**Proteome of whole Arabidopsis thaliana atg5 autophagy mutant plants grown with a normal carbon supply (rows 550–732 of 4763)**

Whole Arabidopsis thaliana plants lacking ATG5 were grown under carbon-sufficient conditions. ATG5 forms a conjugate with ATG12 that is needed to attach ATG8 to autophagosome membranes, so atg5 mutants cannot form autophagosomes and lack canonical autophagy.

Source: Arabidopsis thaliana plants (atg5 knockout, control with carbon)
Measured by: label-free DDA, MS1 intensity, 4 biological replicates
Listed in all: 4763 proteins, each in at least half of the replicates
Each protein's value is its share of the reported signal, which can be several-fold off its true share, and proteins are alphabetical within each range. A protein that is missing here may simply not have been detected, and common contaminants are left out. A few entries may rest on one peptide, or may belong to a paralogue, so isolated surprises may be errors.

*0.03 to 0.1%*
ACC1, Acetyl-CoA carboxylase 1
ACS, Acetyl-coenzyme A synthetase, chloroplastic/glyoxysomal
ACX1, Peroxisomal acyl-coenzyme A oxidase 1
ADK2, Adenosine kinase 2
AKHSDH1, Bifunctional aspartokinase/homoserine dehydrogenase 1, chloroplastic
ALDH7B4, Aldehyde dehydrogenase family 7 member B4
AOR, NADPH-dependent alkenal/one oxidoreductase, chloroplastic
APS2, ATP sulfurylase 2
APXS, L-ascorbate peroxidase S, chloroplastic/mitochondrial
At1g19130, RmlC-like jelly roll fold protein
AT1G29250.1, INVOLVED IN rRNA PROCESSING 5
At1g52360, Coatomer subunit beta'-2
At2g35040, MGS-like domain-containing protein
AT2G35660.1
At3g23600, Dienelactone hydrolase domain-containing protein
At3g24170, Glutathione reductase, cytosolic
At4g09670, Uncharacterized oxidoreductase At4g09670
At5g23830, MD-2-related lipid-recognition domain-containing protein
ATX1, Copper transport protein ATX1
BFRUCT3, Acid beta-fructofuranosidase 3, vacuolar
CAD4, Cinnamyl alcohol dehydrogenase 4
CAP1, Cyclase-associated protein 1
CARA, Carbamoyl phosphate synthase small chain, chloroplastic
CHLD, Magnesium-chelatase subunit ChlD, chloroplastic
CPN60B1, Chaperonin 60 subunit beta 1, chloroplastic
DDI1, Protein DNA-DAMAGE INDUCIBLE 1
EIF(ISO)4G1, Eukaryotic translation initiation factor isoform 4G-1
ENO1, Enolase 1, chloroplastic
ENODL2, Early nodulin-like protein 2
GAL1, Galactokinase
GLN1-3, Glutamine synthetase cytosolic isozyme 1-3
GRF4, 14-3-3-like protein GF14 phi
GSTL3, Glutathione S-transferase L3
HACL, 2-hydroxyacyl-CoA lyase
IDH5, Isocitrate dehydrogenase [NAD] catalytic subunit 5, mitochondrial
LPD2, Dihydrolipoyl dehydrogenase 2, mitochondrial
NAP1;2, Nucleosome assembly protein 1;2
PAF1, Proteasome subunit alpha type-1-A
PED1, 3-ketoacyl-CoA thiolase 2, peroxisomal
PORB, Protochlorophyllide reductase B, chloroplastic
PRF1, Profilin-1
RGGC, RGG repeats nuclear RNA binding protein C
RGP2, UDP-arabinopyranose mutase 2
RPL24, Large ribosomal subunit protein uL24c
RPN11, 26S proteasome non-ATPase regulatory subunit 14 homolog
RPS10B, Small ribosomal subunit protein eS10y
RPS15A, Small ribosomal subunit protein uS19u
rps18, Small ribosomal subunit protein bS18c
RPS9, Small ribosomal subunit protein uS9c
RRF, Ribosome-recycling factor, chloroplastic
SEC31B, Protein transport protein SEC31 homolog B
SSU1, 3-isopropylmalate dehydratase small subunit 1
SUS1, Sucrose synthase 1
TIF3A1, Eukaryotic translation initiation factor 3 subunit A
TIF3B1, Eukaryotic translation initiation factor 3 subunit B
TS1, Threonine synthase 1, chloroplastic
TWN2, Valine--tRNA ligase, mitochondrial 1
WIN1, Acetylornithine aminotransferase, chloroplastic/mitochondrial

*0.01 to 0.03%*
ACLA-1, ATP-citrate synthase alpha chain protein 1
ADG2, Glucose-1-phosphate adenylyltransferase large subunit 1, chloroplastic
AER, NADPH-dependent oxidoreductase 2-alkenal reductase
AIG2LB, AIG2-like protein B
AIP1-2, Actin-interacting protein 1-2
ALDH12A1, Delta-1-pyrroline-5-carboxylate dehydrogenase 12A1, mitochondrial
ALS, Acetolactate synthase, chloroplastic
ASN1, Asparagine synthetase [glutamine-hydrolyzing] 1
At1g03680, Thioredoxin M1, chloroplastic
At1g13930, Nodulin-related protein 2
At1g16350, Inosine-5'-monophosphate dehydrogenase 2
At1g21440, At1g21440
At1g56190, Phosphoglycerate kinase 2, chloroplastic
At1g67280, Probable lactoylglutathione lyase, chloroplastic
At1g70730, Probable phosphoglucomutase, cytoplasmic 2
At1g72550, Phenylalanine--tRNA ligase beta subunit, cytoplasmic
AT1G74910.2, KONJAC 1
At2g19940, Probable N-acetyl-gamma-glutamyl-phosphate reductase, chloroplastic
At2g21870, Probable ATP synthase 24 kDa subunit, mitochondrial
At2g25970, K Homology domain-containing protein
At2g40660, Nucleic acid-binding, OB-fold-like protein
At3g08030, Uncharacterized protein At3g08030
At3g08740, Elongation factor P (EF-P) family protein
At3g15360, Thioredoxin M4, chloroplastic
At3g52300, ATP synthase subunit d, mitochondrial
At4g10320, Isoleucine--tRNA ligase, cytoplasmic
At4g38220, aquaporin interactor
At5g05010, Coatomer subunit delta
At5g08300, Succinate--CoA ligase [ADP-forming] subunit alpha-1, mitochondrial
At5g10920, Argininosuccinate lyase, chloroplastic
AT5G17710.2, embryo defective 1241, Chloroplast GrpE 1
At5g19440, NAD-dependent epimerase/dehydratase domain-containing protein
AT5G25757.1
At5g40450, Regulator of bulb biogenesis1
AT5G41970.1
ATP1, Probable pterin-4-alpha-carbinolamine dehydratase, chloroplastic
BCAT4, Methionine aminotransferase BCAT4
CAC3, Acetyl-coenzyme A carboxylase carboxyl transferase subunit alpha, chloroplastic
CAD5, Cinnamyl alcohol dehydrogenase 5
CGS1, Cystathionine gamma-synthase 1, chloroplastic
CHC2, Clathrin heavy chain 2
CLPR3, ATP-dependent Clp protease proteolytic subunit-related protein 3, chloroplastic
CRT2, Calreticulin-2
CSP41A, Chloroplast stem-loop binding protein of 41 kDa a, chloroplastic
CYOP, Probable cytosolic oligopeptidase A
CYS1, Cysteine proteinase inhibitor 1
DXR, 1-deoxy-D-xylulose 5-phosphate reductoisomerase, chloroplastic
EMB1144, Chorismate synthase, chloroplastic
EMB2360, Glutathione reductase, chloroplastic
FAB2, Stearoyl-[acyl-carrier-protein] 9-desaturase 7, chloroplastic
FACT, Fatty alcohol:caffeoyl-CoA acyltransferase
FAP1, Fatty-acid-binding protein 1
G6PD2, Glucose-6-phosphate 1-dehydrogenase 2, chloroplastic
GAPCP1, Glyceraldehyde-3-phosphate dehydrogenase GAPCP1, chloroplastic
GDH3, Glycine cleavage system H protein 3, mitochondrial
GLYK, D-glycerate 3-kinase, chloroplastic
GRF7, 14-3-3-like protein GF14 nu
GRF8, 14-3-3-like protein G-BOX factor 14 kappa
GSTZ1, Glutathione S-transferase Z1
HOP2, Hsp70-Hsp90 organizing protein 2
HSP70-10, Heat shock 70 kDa protein 10, mitochondrial
IAR4, Pyruvate dehydrogenase E1 component subunit alpha-2, mitochondrial
LFNR1, Ferredoxin--NADP reductase, leaf isozyme 1, chloroplastic
LHCB5, Chlorophyll a-b binding protein CP26, chloroplastic
LTA3, Dihydrolipoyllysine-residue acetyltransferase component 1 of pyruvate dehydrogenase complex, mitochondrial
MAM1, Methylthioalkylmalate synthase 1, chloroplastic
MLP329, MLP-like protein 329
MMT1, Methionine S-methyltransferase
MSD1, Superoxide dismutase [Mn] 1, mitochondrial
MSRB2, Peptide methionine sulfoxide reductase B2, chloroplastic
MUR1, GDP-mannose 4,6 dehydratase 2
NRPB1, DNA-directed RNA polymerase II subunit RPB1
OXP1, 5-oxoprolinase 1
PAB2, Polyadenylate-binding protein 2
PBE1, Proteasome subunit beta type-5-A
PBG1, Proteasome subunit beta type-4
PCNA, Proliferating cellular nuclear antigen 1
PDIL2-1, Protein disulfide-isomerase like 2-1
PER22, Peroxidase 22
PGD1, 6-phosphogluconate dehydrogenase, decarboxylating 1, chloroplastic
PHS2, Alpha-glucan phosphorylase 2, cytosolic
PMDH1, Malate dehydrogenase 1, peroxisomal
PP2AA2, Serine/threonine-protein phosphatase 2A 65 kDa regulatory subunit A beta isoform
PRS4, Ribose-phosphate pyrophosphokinase 4
psaD1, Photosystem I reaction center subunit II-1, chloroplastic
PYD1, Dihydropyrimidine dehydrogenase (NADP(+)), chloroplastic
RAD23D, Ubiquitin receptor RAD23d
RH38, DEAD-box ATP-dependent RNA helicase 38
RIDA, Reactive Intermediate Deaminase A, chloroplastic
RPL10, Large ribosomal subunit protein uL10c
RPL10AB, Large ribosomal subunit protein uL1y
rpl16, Large ribosomal subunit protein uL16c
RPL19A, Large ribosomal subunit protein eL19x
RPL19C, Large ribosomal subunit protein eL19y
rpl2-A, Large ribosomal subunit protein uL2cz/uL2cy
rpl20, Large ribosomal subunit protein bL20c
RPL21, Large ribosomal subunit protein bL21c
RPN12A, 26S proteasome non-ATPase regulatory subunit 8 homolog A
RPP1C, Large ribosomal subunit protein P1y
RPP2A, Large ribosomal subunit protein P2z
RPP3B, Large ribosomal subunit protein P3y
RPS10, Small ribosomal subunit protein uS10c
rps11, Small ribosomal subunit protein uS11c
RPS12A, Small ribosomal subunit protein eS12z
RPS16-1, Small ribosomal subunit protein bS16cy
rps19, Small ribosomal subunit protein uS19c
RPS19C, Small ribosomal subunit protein eS19x
RPS20, Small ribosomal subunit protein bS20c
RPS24B, Small ribosomal subunit protein eS24y
RPS7B, Small ribosomal subunit protein eS7y
SDR4, Short-chain dehydrogenase reductase 4
STIC2, Nucleoid-associated protein At2g24020, chloroplastic
THRRS, Threonine--tRNA ligase, mitochondrial 1
TIF3F1, Eukaryotic translation initiation factor 3 subunit F
TIF3I1, Eukaryotic translation initiation factor 3 subunit I
TRX5, Thioredoxin H5
TSN1, Ribonuclease TUDOR 1
TUBB5, Tubulin beta-5 chain
TUBB6, Tubulin beta-6 chain
UBP12, Ubiquitin C-terminal hydrolase 12
UGE1, Bifunctional UDP-glucose 4-epimerase and UDP-xylose 4-epimerase 1
UMK3, UMP-CMP kinase 3
UP3, Stress-response A/B barrel domain-containing protein UP3
VHA-C, V-type proton ATPase subunit C
VLN3, Villin-3